**Chaetomium thermophilum CTHT_0006540 Ribosomal protein S15-like protein**

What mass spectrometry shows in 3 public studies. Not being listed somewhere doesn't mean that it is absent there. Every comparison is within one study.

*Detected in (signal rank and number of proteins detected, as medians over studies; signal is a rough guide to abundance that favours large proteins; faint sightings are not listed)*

cultured cells [no. 1600 of 5000 (1 study)]
mycelium [no. 1800 of 3700 (1 study)]

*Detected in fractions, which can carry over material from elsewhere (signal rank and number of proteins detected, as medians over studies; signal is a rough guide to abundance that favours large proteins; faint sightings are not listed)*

cultured cells, high-molecular-weight SEC fractions [no. 470 of 3000 (1 study)]